# Macaca fascicularis GTP-binding nuclear protein Ran (RAN) [Q4R4M9]

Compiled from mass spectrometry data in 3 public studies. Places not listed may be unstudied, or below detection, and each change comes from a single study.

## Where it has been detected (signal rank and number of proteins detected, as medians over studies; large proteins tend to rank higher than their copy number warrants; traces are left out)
• spinal cord | no. 330 of 5200 (1 study)
• liver | no. 440 of 4300 (1 study)
• cerebral cortex | no. 680 of 5300 (1 study)

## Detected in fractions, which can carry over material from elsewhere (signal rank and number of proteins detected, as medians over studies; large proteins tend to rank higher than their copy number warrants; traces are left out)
• cerebral cortex, synaptosomes | no. 320 of 7900 (1 study)